Title: Oryza sativa Cellulose synthase A catalytic subunit 4 [UDP-forming] (CESA4)

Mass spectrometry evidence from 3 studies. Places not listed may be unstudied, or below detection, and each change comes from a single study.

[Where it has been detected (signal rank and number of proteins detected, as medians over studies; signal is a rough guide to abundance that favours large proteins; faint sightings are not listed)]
leaf  rank 3400 of 7500 (3 studies, 1200 to 4400)

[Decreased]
150 mM NaCl (12 h) vs untreated [leaves of two-week-old hydroponically grown rice plants]: 12-fold (n=3)

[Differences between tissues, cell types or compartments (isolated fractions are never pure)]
seed vs leaf [Oryza sativa]: 1.7-fold lower (n=3)